**Os03g0784400 protein (LOC_Os03g57100), Oryza sativa**

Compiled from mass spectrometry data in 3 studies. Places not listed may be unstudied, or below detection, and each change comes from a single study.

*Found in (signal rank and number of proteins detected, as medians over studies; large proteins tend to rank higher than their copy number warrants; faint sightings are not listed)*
• leaf (Oryza sativa with Magnaporthe oryzae) — #890 of 2300 (1 study)
• leaf — #2800 of 4500 (2 studies, 1500 to 4100)
• shoot — #2800 of 4300 (1 study)
• shoot (Oryza sativa with Rhizoctonia solani) — #3000 of 4300 (1 study)